# White adipose oxylipins in male F344 rats after eight weeks of treadmill endurance training

Adult male Fischer 344 rats ran on a treadmill five days a week for eight weeks. Training was progressive, at about 70% of maximal oxygen uptake, and ended with 50-minute sessions. Sedentary controls spent matching sessions in a stationary lane. White adipose oxylipins, the oxidised fatty acid mediators made by cyclooxygenase, lipoxygenase and cytochrome P450 pathways, were measured with a targeted panel.

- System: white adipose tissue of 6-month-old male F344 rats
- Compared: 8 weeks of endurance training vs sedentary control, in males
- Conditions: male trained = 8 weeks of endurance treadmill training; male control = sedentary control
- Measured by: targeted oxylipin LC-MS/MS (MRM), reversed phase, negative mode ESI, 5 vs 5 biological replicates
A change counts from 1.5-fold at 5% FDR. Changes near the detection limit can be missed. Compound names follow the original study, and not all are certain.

Of 20 compounds compared, 1 was higher and none lower in “male trained” than in “male control”.

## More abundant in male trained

| Compound | Fold change |
| --- | --- |
| 11,12-EpETrE | 1.7× |

11,12-EpETrE, an epoxyeicosatrienoic acid made from arachidonic acid by cytochrome P450 epoxygenases, is higher in trained than in sedentary males, by about 1.7-fold. Soluble epoxide hydrolase converts it to 11,12-DiHETrE.